VIT_16s0098g01230 (Cytochrome b5 heme-binding domain-containing protein) in Vitis vinifera [E0CV99]

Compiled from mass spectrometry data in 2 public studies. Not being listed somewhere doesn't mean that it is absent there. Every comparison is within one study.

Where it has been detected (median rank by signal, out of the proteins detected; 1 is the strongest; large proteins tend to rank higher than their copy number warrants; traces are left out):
* leaf petiole — no. 960 of 3900 (1 study)
* leaf petiole (Vitis vinifera with Grapevine red blotch virus) — no. 1300 of 4000 (1 study)
* leaf — no. 1400 of 2900 (1 study)
* leaf (Vitis vinifera with Grapevine red blotch virus) — no. 1500 of 3000 (1 study)
* young leaf (Vitis vinifera with Grapevine red blotch virus) — no. 1600 of 2400 (1 study)

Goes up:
* berry mesocarp of Niagara Rosada grapevine | veraison vs pre-veraison | 1.7-fold (n=3)
* berry mesocarp of Niagara Rosada grapevine | post-veraison vs pre-veraison | 2.6-fold (n=3)
* berry mesocarp of Niagara Rosada grapevine | post-veraison vs veraison | 1.5-fold (n=3)